hutI, Imidazolonepropionase in Pseudomonas aeruginosa

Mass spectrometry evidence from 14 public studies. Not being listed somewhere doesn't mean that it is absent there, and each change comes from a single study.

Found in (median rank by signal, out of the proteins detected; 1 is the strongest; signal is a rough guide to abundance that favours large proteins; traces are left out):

pellicle biofilm | no. 350 of 1800 (1 study)
cultured cells | no. 1300 of 2800 (13 studies, middle half 1200 to 1500)
cultured cells (Pseudomonas aeruginosa with Pseudomonas phage phiKZ) | no. 2300 of 3300 (1 study)

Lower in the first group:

Pseudomonas aeruginosa clinical isolate LESB58 grown in cation-adjusted Mueller-Hinton broth | piperacillin (4 h) vs untreated 4 h control | 2x (n=4)
Pseudomonas aeruginosa UCBPP-PA14 cells in MOPS minimal medium | nutrient-replete growth vs 48 h nitrogen starvation | 3.4x (n=4)

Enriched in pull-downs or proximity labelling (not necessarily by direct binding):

probe-labelled, biotin-enriched proteins from Pseudomonas aeruginosa PAO1 cells | heme probe IW02 vs DMSO | 2.5x (n=4)